Cib1, Calcium and integrin-binding protein 1 in Mus musculus

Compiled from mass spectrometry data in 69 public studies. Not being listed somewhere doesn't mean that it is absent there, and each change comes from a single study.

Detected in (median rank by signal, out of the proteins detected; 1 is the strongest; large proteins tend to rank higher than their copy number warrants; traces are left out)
  feces (microbial community with Mus musculus)  rank 430 of 750 (1 study)
  saliva  rank 870 of 2700 (1 study)
  colon epithelium (Mus musculus with Citrobacter rodentium)  rank 1700 of 6300 (1 study)
  intestine  rank 2100 of 7800 (2 studies, 1200 to 2900)
  colon epithelial cells  rank 2100 of 5800 (4 studies, 1800 to 2900)
  hepatoma cells  rank 2700 of 8600 (1 study)
  mast cells  rank 2400 of 6600 (1 study)
  jejunum  rank 2700 of 7600 (2 studies, 2600 to 2700)
  intestinal epithelial cells  rank 2900 of 7300 (1 study)
  small intestine  rank 2800 of 6900 (1 study)
  sperm  rank 2300 of 4200 (3 studies, 1100 to 2300)
  liver sinusoidal endothelial cells  rank 3000 of 6500 (1 study)
  T-cell blasts  rank 2500 of 4100 (1 study)
  CD4+ T cells  rank 3300 of 6700 (4 studies, 2900 to 3800)
  lung neutrophils  rank 2500 of 3800 (1 study)
  Hepa 1-6 cells  rank 3300 of 6100 (2 studies, 1400 to 5200)
  bone marrow inflammatory monocytes  rank 3500 of 6700 (1 study)
  liver-recruited macrophages  rank 2900 of 4600 (1 study)
  colon  rank 4100 of 8800 (3 studies, 3500 to 5900)
  cytotoxic T cells  rank 3500 of 6600 (1 study)
  B cells  rank 3700 of 7200 (2 studies, 3300 to 4100)
  diaphragm  rank 3400 of 6100 (1 study)
  gastric epithelial cells  rank 3000 of 4400 (1 study)
  peritoneal mast cells  rank 3100 of 4700 (1 study)
  Paneth cells  rank 3200 of 4600 (1 study)
  pancreas  rank 4000 of 7400 (2 studies, 4000 to 4100)
  kidney tubules  rank 3900 of 6600 (1 study)
  stomach  rank 4300 of 7700 (1 study)
  Th2 cells  rank 4300 of 7200 (2 studies, 3600 to 5000)
  peritoneal macrophages  rank 4300 of 6800 (1 study)
  CD8+ T cells  rank 4400 of 6900 (6 studies, 3100 to 4700)
  lung  rank 4600 of 7700 (2 studies, 3500 to 5700)
  ileum  rank 4200 of 6100 (1 study)
  proximal colon  rank 4200 of 5900 (1 study)
  spleen  rank 4900 of 8100 (3 studies, 4800 to 5500)
  liver  rank 5100 of 7900 (3 studies, 3100 to 7300)
  kidney glomerulus  rank 5600 of 8800 (1 study)
  embryonic fibroblasts  rank 5800 of 9000 (1 study)
  bone marrow-derived macrophages  rank 5500 of 7800 (1 study)
  MIN6 cells  rank 5800 of 8300 (1 study)
  kidney  rank 6800 of 11000 (1 study)

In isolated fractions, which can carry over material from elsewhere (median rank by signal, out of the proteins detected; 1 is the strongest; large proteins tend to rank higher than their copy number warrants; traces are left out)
  cytotoxic T cells, extracellular vesicles  rank 100 of 1500 (1 study)
  T-cell blasts, exosomes  rank 280 of 3100 (1 study)
  T-cell blasts, T-cell immunological synaptosomes  rank 330 of 3300 (1 study)

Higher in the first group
  primary B cells from mouse lymph nodes; activated vs naive: 2.4× (n=3)
  sorted CD45-intermediate B220-intermediate IgM-negative pro- and pre-B cell precursors from bone marrow of mice; leukemia with heterozygous mutant IL7R vs control pro/pre-B cells: 1.5× (n=3)
  CD8+ T cells from wild-type mice; CD3/CD28 stimulation for 48 h vs not stimulated, Foxk1 knockout: 1.7× (n=4)
  mouse Hepa1-6 hepatoma cells; 6-AN/Cys@ZIF-8 (24 h) vs untreated: 1.6× (n=4)
  intestinal epithelial cells isolated from the colon of mice; wild-type Citrobacter rodentium infection vs uninfected: 1.5× (n=2)
  mini-gut organoids grown from mouse Lgr5+ intestinal stem cells in Matrigel; differentiated enterocyte-like state (Wnt inhibition with IWP-2) vs crypt-like state (Wnt stimulation with CHIR99021): 5× (n=3)
  mini-gut organoids grown in Matrigel from mouse Lgr5+ intestinal stem cells; differentiated (Wnt inhibition, IWP-2) vs crypt-like (Wnt stimulation, CHIR99021): 4.7× (n=3)
  small intestinal organoids from VillinCreER T2 Cdk8 flox/flox Cdk19 knockout mice; 4-OHT-induced Cdk8 deletion (Cdk8/19 knockout) vs ethanol vehicle: 2.2× (n=3)
  kidney of C57BL/6J mice; 4 weeks vs 1 week of age: 1.5× (n=10)
  kidney of male mice; ischemia-reperfusion injury vs sham, both on methionine-deprived diet: 1.6× (n=3)
  liver of mice; advanced NASH (fibrotic) vs normal: 1.8× (n=8)
  cytoplasmic fraction of livers from 3-month-old C57BL/6 mice; hepatocyte-specific Atg7 knockout vs control: 3.8×
  cytoplasmic fraction of livers from 3-month-old C57BL/6 mice; hepatocyte Atg7 knockout with p62 S351A vs control: 6.2×
  cultured primary mouse mast cells; IL-4 and IL-33 vs untreated: 1.6× (n=4)
  mouse MH22a hepatoma cells; tirapazamine-resistant subline (kept in 5 µM tirapazamine) vs parental line: 1.8× (n=3)

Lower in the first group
  mouse embryonic stem cells (E14TG2a) differentiated towards epiblast-like cells; 48 h of epiblast-like cell induction vs untreated: quantified only in 0 min (n=4)
  spleen of C57BL/6J mice; 4 weeks vs 1 week of age: 1.7× (n=10)

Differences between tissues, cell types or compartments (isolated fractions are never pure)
  Mus musculus T-cell blasts; TIS vs parental cell lysate: 41× higher (n=3)
  Mus musculus T-cell blasts; exosomes vs parental cell lysate: 80× higher (n=3)
  Mus musculus T-cell blasts; TIS vs parental cell lysate: 71× higher (n=3)
  Mus musculus T-cell blasts; exosomes vs parental cell lysate: 30× higher (n=3)